RNJ, Ribonuclease J, Arabidopsis thaliana

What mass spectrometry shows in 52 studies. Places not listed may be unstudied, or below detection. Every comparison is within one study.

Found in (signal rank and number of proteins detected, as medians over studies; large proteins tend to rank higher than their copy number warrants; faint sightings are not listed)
  seedling — rank 1100 of 4200 (18 studies, middle half 850 to 1400)
  rosette — rank 1200 of 4600 (2 studies)
  whole plant — rank 1300 of 4600 (5 studies, 840 to 3100)
  shoot — rank 1200 of 4400 (5 studies, 710 to 1500)
  leaf — rank 1100 of 2900 (10 studies, middle half 970 to 1500)
  seed — rank 2200 of 7800 (1 study)
  dry seed — rank 1700 of 2800 (1 study)
  seedling (Arabidopsis thaliana with Actinacidiphila bryophytorum) — rank 1600 of 2400 (1 study)
  cultured cells — rank 2700 of 5100 (2 studies, 2100 to 3300)
  root — rank 4100 of 7600 (3 studies, 3000 to 4400)

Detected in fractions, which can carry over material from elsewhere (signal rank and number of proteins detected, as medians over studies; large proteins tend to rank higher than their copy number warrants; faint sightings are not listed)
  leaf, chloroplasts — rank 120 of 1400 (1 study)
  leaf nuclei, nuclear extract — rank 270 of 1600 (1 study)
  seed, polysomes — rank 740 of 5300 (1 study)
  inflorescence, nuclei-enriched extract — rank 860 of 3200 (1 study)
  seed, monosomes — rank 1200 of 6300 (1 study)

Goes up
  clpc1 mutant vs wild type [seedlings of Arabidopsis thaliana Col-0]: 1.7x (n=3)
  24 h white light vs 0 h (etiolated) [whole seedlings of Arabidopsis thaliana Col-0 grown 3 days in the dark]: 1.8x (n=3)
  72 h white light vs 0 h (etiolated) [whole seedlings of Arabidopsis thaliana Col-0 grown 3 days in the dark]: 1.9x (n=3)
  96 h white light vs 0 h (etiolated) [whole seedlings of Arabidopsis thaliana Col-0 grown 3 days in the dark]: 1.9x (n=3)
  bpg2-2 mutant vs wild type [3-day-old Arabidopsis thaliana seedlings]: 1.5x (n=3)
  chs5 mutant vs Col-0 wild type, both mock-inoculated [axenic Arabidopsis thaliana seedlings grown in vitro for 24 days]: 2x (n=3)
  var1-1 mutant vs wild type, under cold stress at 12 °C [whole Arabidopsis thaliana plants]: 1.5x (n=3)
  48 h phosphate resupply vs continued phosphate starvation [shoots of Arabidopsis thaliana seedlings]: 1.7x (n=4)

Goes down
  imbibed (48 h) vs after-ripened seeds, monosomal fraction [seeds of Arabidopsis thaliana accession Cvi-0]: 2x (n=3)
  Cvi-0 vs Col-0, imbibed seeds, monosomal fraction [seeds of Arabidopsis thaliana accession Cvi-0 vs seeds of Arabidopsis thaliana accession Col-0]: 4.4x (n=3)
  Cvi-0 vs Col-0, imbibed seeds, polysomal fraction [seeds of Arabidopsis thaliana accession Cvi-0 vs seeds of Arabidopsis thaliana accession Col-0]: 3.9x (n=3)
  150 mM NaCl for 2 days vs untreated, in Col-0 [seedlings of Arabidopsis thaliana Col-0]: 1.9x (n=3)
  lincomycin vs untreated, in Col-0 [6-day-old Arabidopsis thaliana Col-0 seedlings]: 1.6x (n=3)
  lincomycin vs untreated, in gun1-102 mutant [6-day-old Arabidopsis thaliana gun1-102 mutant seedlings]: 1.8x (n=3)
  nitrogen starvation vs control with nitrogen [Arabidopsis thaliana Col-0 plants]: 1.6x (n=4)

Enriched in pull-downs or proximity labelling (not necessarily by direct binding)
  AtGRP7 RNA-bait pull-down vs empty beads [pull-downs with beads from nucleoplasmic protein extract of Arabidopsis thaliana]: 4.5x (n=4)
  AtGRP7 RNA bait pull-down vs empty beads [AtGRP7 RNA-bait pull-downs from nuclear protein extract of Arabidopsis thaliana seedlings vs empty-bead pull-downs from nuclear protein extract of Arabidopsis thaliana seedlings]: 18x (n=4)
  TurboID-YFP-LTI6b pull-down vs untagged rhm1-1 background [streptavidin pull-downs from biotin-treated rhm1-1 mutant seedlings expressing TurboID-YFP-LTI6b vs streptavidin pull-downs from biotin-treated rhm1-1 mutant seedlings without TurboID construct]: 4x (n=3)
  ACINUS-VENUS-TurboID pull-down vs YFP-TurboID control pull-down [anti-GFP pull-downs from total extracts of 10-day-old Arabidopsis thaliana seedlings]: 2.5x (n=3)
  pri-miR159a stem-loop RNA pull-down vs empty beads [streptavidin bead pull-downs of nucleoplasmic extracts from aerial parts of 14-day-old Arabidopsis thaliana Col-0 plants]: 13x (n=4)

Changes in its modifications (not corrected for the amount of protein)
  S805 phosphorylation (Q84W56): pck2 knockdown vs wild type [leaves of Arabidopsis thaliana plants grown on agar medium under short days, harvested at the end of the night]: 2.5x lower (n=3)